## Tc00.1047053511491.100 – Phosphatase 2C, putative in Trypanosoma cruzi

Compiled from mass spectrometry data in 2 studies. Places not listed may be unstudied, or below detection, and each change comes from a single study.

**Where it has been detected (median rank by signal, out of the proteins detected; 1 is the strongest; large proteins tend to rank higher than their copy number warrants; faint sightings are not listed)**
- trypomastigotes  rank 420 of 3400 (1 study)
- epimastigotes  rank 640 of 7500 (1 study)
- amastigotes  rank 600 of 4700 (1 study)
- cultured cells  rank 1100 of 1900 (1 study)
- cultured cells  rank 1200 of 1900 (1 study)